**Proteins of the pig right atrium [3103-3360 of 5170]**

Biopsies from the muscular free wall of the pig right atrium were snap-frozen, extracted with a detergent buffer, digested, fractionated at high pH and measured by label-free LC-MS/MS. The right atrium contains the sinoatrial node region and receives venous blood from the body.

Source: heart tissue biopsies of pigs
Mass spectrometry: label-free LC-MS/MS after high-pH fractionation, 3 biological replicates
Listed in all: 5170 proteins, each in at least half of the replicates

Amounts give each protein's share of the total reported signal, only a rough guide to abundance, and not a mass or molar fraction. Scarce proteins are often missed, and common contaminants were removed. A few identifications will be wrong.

Rank,Gene name,Protein id,Protein,Share (ppm),Found in
3103,ENSSSCG00000030024,ENSSSCP00000020635,,11,3/3
3104,AS-A,ENSSSCP00000027850,arylsulfatase A,11,3/3
3105,SCRN2,ENSSSCP00000018569,secernin 2,11,3/3
3106,SPRYD7,ENSSSCP00000010021,SPRY domain containing 7,11,3/3
3107,EMC7,ENSSSCP00000027867,"Sus scrofa chromosome 15 open reading frame 24 ortholog (C7H15orf24), mRNA.",11,3/3
3108,MMS19,ENSSSCP00000011209,MMS19 nucleotide excision repair homolog (S. cerevisiae),11,3/3
3109,APOM,Q2LE37,Apolipoprotein M,11,3/3
3110,IK,ENSSSCP00000015289,WD repeat domain 55,11,3/3
3111,SIN3A,ENSSSCP00000002055,SIN3 transcription regulator family member A,11,3/3
3112,SFRP1,ENSSSCP00000021285,secreted frizzled-related protein 1,11,3/3
3113,ENSSSCG00000001997,ENSSSCP00000002183,Uncharacterized protein,11,3/3
3114,ENSSSCG00000022439,ENSSSCP00000021805,,11,3/3
3115,POLR2I,ENSSSCP00000003150,"Sus scrofa polymerase (RNA) II (DNA directed) polypeptide I, 14.5kDa (POLR2I), transcript variant 1, mRNA.",11,3/3
3116,SERAC1,ENSSSCP00000013105,Uncharacterized protein,11,3/3
3117,ENSSSCG00000008939,ENSSSCP00000009539,"immunoglobulin J polypeptide, linker protein for immunoglobulin alpha and mu polypeptides",11,3/3
3118,GALT,ENSSSCP00000011698,galactose-1-phosphate uridylyltransferase,11,3/3
3119,CBR3,ENSSSCP00000012833,carbonyl reductase 3,11,3/3
3120,IRGQ,ENSSSCP00000022114,"immunity-related GTPase family, Q",11,3/3
3121,ENSSSCG00000030160,ENSSSCP00000023415,,11,3/3
3122,GEMIN5,ENSSSCP00000018081,gem (nuclear organelle) associated protein 5,11,3/3
3123,ANKRD17,ENSSSCP00000027093,"Sus scrofa ankyrin repeat domain 17 (ANKRD17), mRNA.",11,3/3
3124,EIF1B,P61220,Eukaryotic translation initiation factor 1b,11,3/3
3125,SSR1,ENSSSCP00000001093,"signal sequence receptor, alpha",11,3/3
3126,RAVER1,ENSSSCP00000014512,Uncharacterized protein,11,3/3
3127,SSPN,ENSSSCP00000021467,sarcospan,11,3/3
3128,UBE2Z,ENSSSCP00000027191,ubiquitin-conjugating enzyme E2Z,11,3/3
3129,PLXND1,ENSSSCP00000012355,plexin D1,11,3/3
3130,ARHGAP10,ENSSSCP00000009633,Rho GTPase activating protein 10,11,3/3
3131,ENSSSCP00000018697,ENSSSCP00000018697,septin 4,11,3/3
3132,CC2D1A,ENSSSCP00000014630,"Sus scrofa coiled-coil and C2 domain containing 1A (CC2D1A), mRNA.",11,3/3
3133,RABEP2,ENSSSCP00000008335,"rabaptin, RAB GTPase binding effector protein 2",11,3/3
3134,EFTUD1,ENSSSCP00000028114,,11,3/3
3135,PVR,ENSSSCP00000003333,poliovirus receptor,11,3/3
3136,RNASE4,ENSSSCP00000022277,"ribonuclease, RNase A family, 4",11,3/3
3137,TBC1D8B,ENSSSCP00000028802,"TBC1 domain family, member 8B (with GRAM domain)",11,3/3
3138,ADAR,ENSSSCP00000006975,"adenosine deaminase, RNA-specific",11,3/3
3139,NOP58,ENSSSCP00000022063,NOP58 ribonucleoprotein,11,3/3
3140,MAPK8IP3,ENSSSCP00000008562,mitogen-activated protein kinase 8 interacting protein 3,11,3/3
3141,NFIA,ENSSSCP00000022252,Uncharacterized protein,11,3/3
3142,ACSL3,ENSSSCP00000017187,acyl-CoA synthetase long-chain family member 3,11,3/3
3143,NFKBIE,ENSSSCP00000001856,"nuclear factor of kappa light polypeptide gene enhancer in B-cells inhibitor, epsilon",11,2/3
3144,VPS16,ENSSSCP00000007629,vacuolar protein sorting 16 homolog (S. cerevisiae),11,3/3
3145,SEC23B,ENSSSCP00000007560,Sec23 homolog B (S. cerevisiae),11,2/3
3146,CRYL1,ENSSSCP00000009883,"Sus scrofa CRY protein (CRY), mRNA.",11,3/3
3147,SF3B4,ENSSSCP00000007108,"splicing factor 3b, subunit 4, 49kDa",11,3/3
3148,COL5A1,ENSSSCP00000006161,"collagen, type V, alpha 1",11,3/3
3149,TUBB4A,ENSSSCP00000014392,"tubulin, beta 4A class IVa",11,3/3
3150,PELO,ENSSSCP00000017892,pelota homolog (Drosophila),11,3/3
3151,ENSSSCG00000030611,ENSSSCP00000025210,,11,3/3
3152,PTER,ENSSSCP00000026235,"Sus scrofa phosphotriesterase related (PTER), mRNA.",11,3/3
3153,CHMP2A,ENSSSCP00000027165,charged multivesicular body protein 2A,11,3/3
3154,VAT1L,ENSSSCP00000002910,vesicle amine transport 1-like,11,3/3
3155,GSDMD,ENSSSCP00000007417,gasdermin D,11,3/3
3156,ZW10,ENSSSCP00000015975,zw10 kinetochore protein,11,3/3
3157,GON7,ENSSSCP00000002661,chromosome 14 open reading frame 142,11,3/3
3158,SLC25A22,ENSSSCP00000013654,"solute carrier family 25 (mitochondrial carrier: glutamate), member 22",11,3/3
3159,ENSSSCG00000027150,ENSSSCP00000025106,Uncharacterized protein,11,3/3
3160,LEMD2,ENSSSCP00000001649,LEM domain containing 2,11,3/3
3161,TRIR,ENSSSCP00000014597,chromosome 19 open reading frame 43,11,3/3
3162,SLC44A2,ENSSSCP00000014493,Choline transporter-like protein 2,11,3/3
3163,CORIN,ENSSSCP00000009394,"corin, serine peptidase",11,3/3
3164,ALDH1A1,ENSSSCP00000026814,"aldehyde dehydrogenase 1 family, member A1",11,3/3
3165,ENOSF1,ENSSSCP00000021666,enolase superfamily member 1,11,3/3
3166,ENSSSCG00000013748,ENSSSCP00000014617,"growth arrest and DNA-damage-inducible, gamma interacting protein 1",11,3/3
3167,PPP2R5E,ENSSSCP00000023113,Uncharacterized protein,11,3/3
3168,ENSSSCG00000029702,ENSSSCP00000019516,Uncharacterized protein,11,3/3
3169,CERS4,ENSSSCP00000014448,"Sus scrofa ceramide synthase 4 (LASS4), mRNA.",11,3/3
3170,RBM10,ENSSSCP00000013059,RNA binding motif protein 10,11,3/3
3171,ENSSSCG00000000543,ENSSSCP00000000573,coiled-coil domain containing 91,11,3/3
3172,ABI3BP,ENSSSCP00000012740,"ABI family, member 3 (NESH) binding protein",11,3/3
3173,FRAS1,ENSSSCP00000009595,Fraser extracellular matrix complex subunit 1,11,3/3
3174,PRXL2B,A9CQL8,Prostamide/prostaglandin F synthase,11,3/3
3175,CC2D1B,ENSSSCP00000004178,Uncharacterized protein,11,3/3
3176,TBX20,ENSSSCP00000017651,,11,3/3
3177,TRAPPC5,ENSSSCP00000014424,trafficking protein particle complex 5,10,3/3
3178,RING1,ENSSSCP00000001606,"Sus scrofa ring finger protein 1 (RING1), mRNA.",10,3/3
3179,TIGAR,ENSSSCP00000021128,chromosome 12 open reading frame 5,10,3/3
3180,SSC.79080,ENSSSCP00000009929,Uncharacterized protein,10,3/3
3181,ALPK2,ENSSSCP00000005292,alpha-kinase 2,10,3/3
3182,HDAC2,ENSSSCP00000004781,histone deacetylase 2,10,3/3
3183,VAMP8,ENSSSCP00000023622,vesicle-associated membrane protein 8,10,3/3
3184,CASK,ENSSSCP00000030793,calcium/calmodulin-dependent serine protein kinase (MAGUK family),10,3/3
3185,PARP14,ENSSSCP00000012646,"poly (ADP-ribose) polymerase family, member 14",10,2/3
3186,UXS1,ENSSSCP00000008694,UDP-glucuronate decarboxylase 1,10,3/3
3187,ENSSSCG00000010161,ENSSSCP00000010838,cytochrome c oxidase assembly factor 6 homolog (S. cerevisiae),10,3/3
3188,ZC2HC1A,ENSSSCP00000028020,"zinc finger, C2HC-type containing 1A",10,3/3
3189,PAIP1,ENSSSCP00000017882,poly(A) binding protein interacting protein 1,10,3/3
3190,TRIM21,ENSSSCP00000015699,tripartite motif containing 21,10,3/3
3191,GALK2,ENSSSCP00000005011,galactokinase 2,10,3/3
3192,ENSSSCG00000029956,ENSSSCP00000019227,Uncharacterized protein,10,3/3
3193,SRA1,ENSSSCP00000015282,steroid receptor RNA activator 1,10,3/3
3194,ENSSSCG00000026681,ENSSSCP00000020986,,10,3/3
3195,HSPBP1,ENSSSCP00000003567,"HSPA (heat shock 70kDa) binding protein, cytoplasmic cochaperone 1",10,3/3
3196,ENSSSCG00000001696,ENSSSCP00000001848,mitochondrial ribosomal protein L14,10,3/3
3197,CPN2,ENSSSCP00000022729,"carboxypeptidase N, polypeptide 2",10,3/3
3198,CD58,ENSSSCP00000007188,lymphocyte function-associated antigen 3,10,3/3
3199,THBS4,ENSSSCP00000015012,,10,3/3
3200,PSMG1,ENSSSCP00000027339,"proteasome (prosome, macropain) assembly chaperone 1",10,3/3
3201,VPS37B,ENSSSCP00000021782,vacuolar protein sorting 37 homolog B (S. cerevisiae),10,3/3
3202,PECR,ENSSSCP00000020415,peroxisomal trans-2-enoyl-CoA reductase,10,3/3
3203,POLR2C,ENSSSCP00000021748,"polymerase (RNA) II (DNA directed) polypeptide C, 33kDa",10,3/3
3204,ATP4B,P18434,Potassium-transporting ATPase subunit beta,10,2/3
3205,COL4A3BP,ENSSSCP00000014974,Uncharacterized protein,10,3/3
3206,ATF1,ENSSSCP00000017098,"Sus scrofa cAMP responsive element binding protein 1 (CREB1), mRNA.",10,3/3
3207,GAS6,ENSSSCP00000010214,Uncharacterized protein,10,3/3
3208,ENSSSCG00000027421,ENSSSCP00000024896,eukaryotic translation initiation factor 5,10,3/3
3209,CDK16,ENSSSCP00000030633,cyclin-dependent kinase 16,10,3/3
3210,USP8,ENSSSCP00000004999,ubiquitin specific peptidase 8,10,3/3
3211,MT-ND5,Q9TDR1,NADH-ubiquinone oxidoreductase chain 5,10,3/3
3212,TAPT1,ENSSSCP00000019996,transmembrane anterior posterior transformation 1,10,3/3
3213,GATC,ENSSSCP00000010573,"Glutamyl-tRNA(Gln) amidotransferase subunit C, mitochondrial",10,3/3
3214,ACACA,ENSSSCP00000018749,acetyl-CoA carboxylase alpha,10,3/3
3215,ZFYVE16,ENSSSCP00000023261,Uncharacterized protein,10,3/3
3216,PSPH,ENSSSCP00000008276,"Sus scrofa phosphoserine phosphatase (PSPH), mRNA.",10,3/3
3217,DNMT1,ENSSSCP00000014522,DNA (cytosine-5-)-methyltransferase 1,10,3/3
3218,FBXO7,ENSSSCP00000000162,"Sus scrofa F-box protein 7 (FBXO7), mRNA.",10,3/3
3219,NARFL,ENSSSCP00000008546,nuclear prelamin A recognition factor-like,10,3/3
3220,SRSF5,ENSSSCP00000002510,serine/arginine-rich splicing factor 5,10,3/3
3221,ENSSSCG00000003602,ENSSSCP00000003906,penta-EF-hand domain containing 1,10,3/3
3222,GVIN1,ENSSSCP00000015547,Uncharacterized protein,10,3/3
3223,TBC1D15,ENSSSCP00000000541,"TBC1 domain family, member 15",10,3/3
3224,ENSSSCG00000026631,ENSSSCP00000022128,solute carrier family 25 (mitochondrial carrier,10,3/3
3225,ENSSSCG00000025528,ENSSSCP00000024302,Uncharacterized protein,10,3/3
3226,MYO1B,ENSSSCP00000017014,,10,3/3
3227,ENSSSCG00000010236,ENSSSCP00000010912,HECT and RLD domain containing E3 ubiquitin protein ligase 4,10,3/3
3228,ENSSSCG00000029294,ENSSSCP00000027643,heat shock factor binding protein 1,10,3/3
3229,CALCOCO2,ENSSSCP00000018591,calcium binding and coiled-coil domain 2,10,3/3
3230,H2AFV,ENSSSCP00000017728,"H2A histone family, member V",10,3/3
3231,PI4KA,ENSSSCP00000010765,"phosphatidylinositol 4-kinase, catalytic, alpha",9.9,3/3
3232,ENSSSCG00000024691,ENSSSCP00000020656,,9.9,3/3
3233,C8orf82,ENSSSCP00000006303,chromosome 8 open reading frame 82,9.9,3/3
3234,BAG5_tv3,ENSSSCP00000026395,BCL2-associated athanogene 5,9.9,3/3
3235,ANP32E,ENSSSCP00000007101,"acidic (leucine-rich) nuclear phosphoprotein 32 family, member E",9.9,3/3
3236,ENSSSCG00000023884,ENSSSCP00000024971,Uncharacterized protein,9.9,3/3
3237,PPTC7,ENSSSCP00000010488,PTC7 protein phosphatase homolog (S. cerevisiae),9.9,3/3
3238,FEN1,ENSSSCP00000019919,flap structure-specific endonuclease 1,9.9,3/3
3239,ENSSSCG00000029514,ENSSSCP00000026765,Uncharacterized protein,9.9,3/3
3240,TRIP11,ENSSSCP00000002646,thyroid hormone receptor interactor 11,9.9,3/3
3241,ENSSSCG00000003528,ENSSSCP00000003829,Uncharacterized protein,9.9,3/3
3242,DYRK1A,ENSSSCP00000020815,Uncharacterized protein,9.9,3/3
3243,H2AFY,ENSSSCP00000015218,"H2A histone family, member Y",9.9,3/3
3244,ENSSSCG00000000369,ENSSSCP00000000386,within bgcn homolog (Drosophila),9.8,3/3
3245,COPZ2,ENSSSCP00000018574,"coatomer protein complex, subunit zeta 2",9.8,3/3
3246,TRMT10C,ENSSSCP00000012737,tRNA methyltransferase 10 homolog C (S. cerevisiae),9.8,3/3
3247,UBQLN4,ENSSSCP00000006927,ubiquilin 4,9.8,3/3
3248,ENSSSCG00000021723,ENSSSCP00000023557,Uncharacterized protein,9.8,3/3
3249,FAM45A,ENSSSCP00000011379,"family with sequence similarity 45, member A",9.8,3/3
3250,TUBGCP2,ENSSSCP00000011485,"tubulin, gamma complex associated protein 2",9.8,3/3
3251,TAB1,ENSSSCP00000028647,TGF-beta activated kinase 1/MAP3K7 binding protein 1,9.8,3/3
3252,LGALS9,ENSSSCP00000018810,"Sus scrofa lectin, galactoside-binding, soluble, 9 (LGALS9), mRNA.",9.8,3/3
3253,ELP2,ENSSSCP00000019467,elongator acetyltransferase complex subunit 2,9.8,3/3
3254,SRFBP1,ENSSSCP00000020963,serum response factor binding protein 1,9.8,2/3
3255,UBL5,ENSSSCP00000022340,"Sus scrofa ubiquitin-like 5 (UBL5), mRNA.",9.7,3/3
3256,DNAJC7,ENSSSCP00000018458,"DnaJ (Hsp40) homolog, subfamily C, member 7",9.7,3/3
3257,XIAP,ENSSSCP00000023128,"Sus scrofa X-linked inhibitor of apoptosis (XIAP), mRNA.",9.7,3/3
3258,ENSSSCG00000024711,ENSSSCP00000020073,Uncharacterized protein,9.7,3/3
3259,GSTT1,ENSSSCP00000010737,,9.7,3/3
3260,ENSSSCG00000029325,ENSSSCP00000024442,mitochondrial ribosomal protein S9,9.7,3/3
3261,ENSSSCG00000017984,ENSSSCP00000019052,Uncharacterized protein,9.7,3/3
3262,MYOF,ENSSSCP00000011165,Uncharacterized protein,9.7,3/3
3263,ITSN2,ENSSSCP00000009153,intersectin 2,9.7,3/3
3264,MYO6,ENSSSCP00000004831,myosin VI,9.7,3/3
3265,GBF1,ENSSSCP00000011270,golgi brefeldin A resistant guanine nucleotide exchange factor 1,9.6,3/3
3266,POPDC2,ENSSSCP00000012673,popeye domain containing 2,9.6,3/3
3267,RNF31,ENSSSCP00000002189,Uncharacterized protein,9.6,3/3
3268,DCAF11,ENSSSCP00000002195,,9.6,3/3
3269,ENSSSCG00000022125,ENSSSCP00000021366,,9.6,3/3
3270,SLTM,ENSSSCP00000004949,Uncharacterized protein,9.6,3/3
3271,CSK,ENSSSCP00000002078,c-src tyrosine kinase,9.5,3/3
3272,FYTTD1,ENSSSCP00000021717,forty-two-three domain containing 1,9.5,3/3
3273,CTDP1,ENSSSCP00000006201,Uncharacterized protein,9.5,3/3
3274,CCNY,ENSSSCP00000011845,cyclin Y,9.5,3/3
3275,RBBP6,ENSSSCP00000008359,retinoblastoma binding protein 6,9.5,3/3
3276,SAP18,ENSSSCP00000022676,"Sin3A-associated protein, 18kDa",9.5,3/3
3277,ENSSSCG00000006221,ENSSSCP00000006632,Uncharacterized protein,9.5,3/3
3278,GGT5,ENSSSCP00000010728,gamma-glutamyltransferase 5,9.5,3/3
3279,ENSSSCG00000027764,ENSSSCP00000021995,Uncharacterized protein,9.5,3/3
3280,PCBD2,ENSSSCP00000027892,pterin-4 alpha-carbinolamine dehydratase/dimerization cofactor of hepatocyte nuclear factor 1 alpha (TCF1) 2,9.5,3/3
3281,SEC24A,ENSSSCP00000015215,SEC24 family member A,9.5,3/3
3282,ENSSSCG00000015351,ENSSSCP00000016279,transmembrane protein 106B,9.4,3/3
3283,RRAGA,ENSSSCP00000005562,Ras-related GTP binding A,9.4,3/3
3284,IMPAD1,ENSSSCP00000006654,"Sus scrofa inositol monophosphatase domain containing 1 (IMPAD1), mRNA.",9.4,3/3
3285,ENSSSCG00000024707,ENSSSCP00000020116,Uncharacterized protein,9.4,3/3
3286,AUH,ENSSSCP00000010238,Uncharacterized protein,9.4,3/3
3287,GLYR1,ENSSSCP00000008469,glyoxylate reductase 1 homolog (Arabidopsis),9.4,3/3
3288,PUS7,ENSSSCP00000016360,,9.4,3/3
3289,ENSSSCG00000025940,ENSSSCP00000020042,Uncharacterized protein,9.4,3/3
3290,ENSSSCG00000020770,ENSSSCP00000026648,Uncharacterized protein,9.4,3/3
3291,POLR2H,ENSSSCP00000021687,polymerase (RNA) II (DNA directed) polypeptide H,9.3,3/3
3292,PPIL3,ENSSSCP00000017053,peptidylprolyl isomerase (cyclophilin)-like 3,9.3,3/3
3293,ENSSSCG00000028971,ENSSSCP00000022072,Uncharacterized protein,9.3,3/3
3294,TRIP12,ENSSSCP00000024488,Uncharacterized protein,9.3,3/3
3295,IFI30,B3SP85,Gamma-interferon-inducible-lysosomal thiol reductase,9.3,3/3
3296,CKS1B,ENSSSCP00000006967,flavin adenine dinucleotide synthetase 1,9.3,3/3
3297,MSI1,ENSSSCP00000025987,musashi RNA-binding protein 1,9.3,2/3
3298,ENSSSCG00000016544,ENSSSCP00000017530,Uncharacterized protein,9.3,3/3
3299,HSPA4L,ENSSSCP00000009687,heat shock 70kDa protein 4-like,9.2,3/3
3300,MAP1LC3B,ENSSSCP00000002867,"Sus scrofa microtubule-associated protein 1 light chain 3 beta (MAP1LC3B), mRNA.",9.2,3/3
3301,ENSSSCG00000021729,ENSSSCP00000024491,tumor susceptibility 101,9.2,3/3
3302,ENSSSCG00000025121,ENSSSCP00000025678,pyruvate dehydrogenase phosphatase regulatory subunit,9.2,3/3
3303,ENSSSCG00000029377,ENSSSCP00000023790,Uncharacterized protein,9.2,2/3
3304,DAB2,ENSSSCP00000017862,"Dab, mitogen-responsive phosphoprotein, homolog 2 (Drosophila)",9.1,3/3
3305,WDR18,ENSSSCP00000014272,WD repeat domain 18,9.1,3/3
3306,VPS4B,ENSSSCP00000005264,vacuolar protein sorting 4 homolog B (S. cerevisiae),9.1,3/3
3307,GNB1L,ENSSSCP00000010803,"guanine nucleotide binding protein (G protein), beta polypeptide 1-like",9.1,3/3
3308,ASB2,ENSSSCP00000002670,ankyrin repeat and SOCS box containing 2,9.1,3/3
3309,MYEF2,ENSSSCP00000005021,myelin expression factor 2,9.1,3/3
3310,WASHC5,ENSSSCP00000006377,,9.1,3/3
3311,SEPHS2,ENSSSCP00000008324,selenophosphate synthetase 2,9.1,3/3
3312,WDR33,ENSSSCP00000027380,WD repeat domain 33,9.1,3/3
3313,MTMR9,ENSSSCP00000020633,myotubularin related protein 9,9.1,3/3
3314,CUL7,ENSSSCP00000001800,cullin 7,9,2/3
3315,TAOK3,ENSSSCP00000010513,TAO kinase 3,9,3/3
3316,FMR1,ENSSSCP00000030836,Uncharacterized protein,9,3/3
3317,XRCC1,ENSSSCP00000003309,X-ray repair complementing defective repair in Chinese hamster cells 1,9,3/3
3318,GNS,ENSSSCP00000019494,glucosamine (N-acetyl)-6-sulfatase,9,3/3
3319,KIF1B,ENSSSCP00000003686,kinesin family member 1B,9,3/3
3320,CTNNA3,ENSSSCP00000010905,"catenin (cadherin-associated protein), alpha 3",9,2/3
3321,ENSSSCP00000011158,ENSSSCP00000011158,membrane-associated ring finger (C3HC4) 5,9,3/3
3322,GGA1,ENSSSCP00000020301,"golgi-associated, gamma adaptin ear containing, ARF binding protein 1",9,3/3
3323,GSPT2,ENSSSCP00000013108,G1 to S phase transition 2,8.9,3/3
3324,LCN2,ENSSSCP00000006041,"Sus scrofa lipocalin 2 (LCN2), mRNA.",8.9,3/3
3325,KIF13A,ENSSSCP00000001142,Uncharacterized protein,8.9,3/3
3326,F11R,ENSSSCP00000006789,"Sus scrofa F11 receptor (F11R), mRNA.",8.9,3/3
3327,DSCR3,ENSSSCP00000012843,Down syndrome critical region gene 3,8.9,3/3
3328,CGI-51,ENSSSCP00000026210,Uncharacterized protein,8.9,3/3
3329,PNPLA6,ENSSSCP00000014423,patatin-like phospholipase domain containing 6,8.9,3/3
3330,ABCC1,ENSSSCP00000008407,Uncharacterized protein,8.9,3/3
3331,MKRN2,ENSSSCP00000026046,makorin ring finger protein 2,8.9,3/3
3332,ENSSSCG00000025959,ENSSSCP00000022694,Uncharacterized protein,8.9,3/3
3333,EMC8,ENSSSCP00000021763,ER membrane protein complex subunit 8,8.9,3/3
3334,BST1,ENSSSCP00000029334,bone marrow stromal cell antigen 1,8.9,3/3
3335,GRAMD2B,ENSSSCP00000020058,,8.9,3/3
3336,ARL6,ENSSSCP00000024221,ADP-ribosylation factor-like 6,8.9,3/3
3337,STAB1,ENSSSCP00000012195,stabilin 1,8.8,3/3
3338,PSME3,ENSSSCP00000018419,"Sus scrofa proteasome (prosome, macropain) activator subunit 3 (PA28 gamma",8.8,3/3
3339,ENSSSCG00000025584,ENSSSCP00000021400,"laminin, alpha 3",8.8,3/3
3340,GOLM1,ENSSSCP00000011683,Uncharacterized protein,8.8,3/3
3341,PLA2G4A,ENSSSCP00000024993,"phospholipase A2, group IVA (cytosolic, calcium-dependent)",8.8,3/3
3342,SETBP1,ENSSSCP00000004844,SET binding protein 1,8.8,2/3
3343,PKIG,Q7YQJ4,cAMP-dependent protein kinase inhibitor gamma,8.8,3/3
3344,SETD7,ENSSSCP00000023714,Uncharacterized protein,8.8,3/3
3345,GTF2F2,ENSSSCP00000024066,"Sus scrofa general transcription factor IIF, polypeptide 2, 30kDa (GTF2F2), mRNA.",8.8,3/3
3346,DNAJC10,ENSSSCP00000016971,"DnaJ (Hsp40) homolog, subfamily C, member 10",8.8,3/3
3347,ITSN1,ENSSSCP00000027114,intersectin 1 (SH3 domain protein),8.8,3/3
3348,TECTA,ENSSSCP00000027766,tubulin folding cofactor E-like,8.7,3/3
3349,MRPS24,ENSSSCP00000017714,mitochondrial ribosomal protein S24,8.7,3/3
3350,JCAD,ENSSSCP00000019738,,8.7,3/3
3351,ENSSSCG00000017555,ENSSSCP00000018604,LUC7-like 3 (S. cerevisiae),8.7,3/3
3352,OSBPL9,ENSSSCP00000022539,oxysterol binding protein-like 9,8.7,3/3
3353,PPP1R9B,ENSSSCP00000018637,"protein phosphatase 1, regulatory subunit 9B",8.7,3/3
3354,CSNK1E,ENSSSCP00000000111,"casein kinase 1, epsilon",8.7,3/3
3355,Ssc.11914,ENSSSCP00000018386,,8.7,3/3
3356,INMT,ENSSSCP00000017665,,8.7,3/3
3357,ENSSSCG00000003655,ENSSSCP00000003960,,8.7,3/3
3358,DIS3,ENSSSCP00000010100,DIS3 exosome endoribonuclease and 3-5 exoribonuclease,8.7,3/3
3359,UAP1,ENSSSCP00000006759,UDP-N-acetylglucosamine pyrophosphorylase 1,8.6,3/3
3360,ENSSSCG00000005462,ENSSSCP00000005859,"guanine nucleotide binding protein (G protein), gamma 10",8.6,3/3